DNAJB11, J domain-containing protein in Chlorocebus sabaeus

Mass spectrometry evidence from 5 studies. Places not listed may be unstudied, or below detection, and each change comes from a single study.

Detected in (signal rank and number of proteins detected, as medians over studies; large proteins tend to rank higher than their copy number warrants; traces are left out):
Vero E6 cells (Chlorocebus sabaeus with Severe acute respiratory syndrome coronavirus 2)  no. 590 of 4300 (4 studies, 250 to 1500)
Vero E6 cells  no. 720 of 5100 (2 studies, 240 to 1200)
COS-7 cells  no. 900 of 7900 (1 study)